**F21O3.19 – 2Fe-2S ferredoxin-like superfamily protein, Arabidopsis thaliana [Q9SRR8]**

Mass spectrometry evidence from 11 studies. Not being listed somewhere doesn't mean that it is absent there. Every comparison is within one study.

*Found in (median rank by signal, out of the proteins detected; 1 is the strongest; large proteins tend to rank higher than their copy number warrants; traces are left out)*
* leaf trichomes | no. 470 of 940 (1 study)
* rosette | no. 840 of 1600 (1 study)
* seed | no. 1600 of 4600 (2 studies, 910 to 2200)
* leaf | no. 1000 of 1800 (3 studies, 410 to 1200)
* mature pollen | no. 1900 of 3700 (1 study)
* seedling | no. 1900 of 3100 (3 studies, 1500 to 2000)

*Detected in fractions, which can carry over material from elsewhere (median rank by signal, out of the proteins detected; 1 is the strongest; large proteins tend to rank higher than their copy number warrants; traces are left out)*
* seed, polysomes | no. 1400 of 6400 (1 study)
* seed, monosomes | no. 1400 of 6300 (1 study)

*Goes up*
* imbibed (48 h) vs freshly harvested seeds, polysomal fraction, in seeds of Arabidopsis thaliana accession Col-0: 6.5× (n=3)

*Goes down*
* Cvi-0 vs Col-0, imbibed seeds, polysomal fraction, in seeds of Arabidopsis thaliana accession Cvi-0 vs seeds of Arabidopsis thaliana accession Col-0: 2.6× (n=3)